## Zymomonas mobilis frk Fructokinase

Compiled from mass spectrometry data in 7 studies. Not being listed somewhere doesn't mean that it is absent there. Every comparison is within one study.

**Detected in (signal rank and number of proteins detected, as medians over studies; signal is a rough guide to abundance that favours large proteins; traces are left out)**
- cultured cells: no. 83 of 1500 (7 studies, 47 to 95)

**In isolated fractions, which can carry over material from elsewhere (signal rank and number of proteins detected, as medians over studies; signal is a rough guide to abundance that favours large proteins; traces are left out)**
- cultured cells, culture medium: no. 29 of 1200 (1 study)

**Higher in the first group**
- cellobiose-adapted growth vs glucose growth — cell pellets of Zymomonas mobilis ZM4 expressing Caulobacter crescentus glycosyl hydrolase GH3 — 1.8-fold (n=3)
- cellobiose-adapted growth vs glucose growth — extracellular fraction (culture supernatant) of Zymomonas mobilis ZM4 expressing Caulobacter crescentus glycosyl hydrolase GH3 — 1.6-fold (n=3)
- 0.1 M isobutanol vs untreated minimal medium — Zymomonas mobilis ZM4 cultures grown anaerobically — 2-fold (n=4)
- 0.15 M isobutanol vs untreated minimal medium — Zymomonas mobilis ZM4 cultures grown anaerobically — 2.4-fold (n=4)

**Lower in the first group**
- aerobic vs anaerobic growth, rich medium, stationary phase — Zymomonas mobilis ZM4 cells grown in rich medium with glucose — 1.6-fold (n=3)
- 100% hydrolysate vs minimal medium — Zymomonas mobilis ZM4 cultures grown anaerobically — 2-fold (n=3)